== Pseudomonas putida proC-2 – Pyrroline-5-carboxylate reductase ==

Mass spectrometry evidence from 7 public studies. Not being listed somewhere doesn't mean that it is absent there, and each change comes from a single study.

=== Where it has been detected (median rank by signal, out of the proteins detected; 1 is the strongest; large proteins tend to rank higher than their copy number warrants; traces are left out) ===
cultured cells; rank 530 of 1800 (7 studies, 450 to 660)

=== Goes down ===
acetate vs glucose as carbon source, in Pseudomonas putida KT2440 wild-type strain cultures: 1.9× (n=3)
gacA E197K and fabB L77P double mutant vs parental strain, both grown in 100 mM acetate, in genome-reduced Pseudomonas putida KT2440 SEM1.4 cells grown on acetate minimal medium: 1.6× (n=4)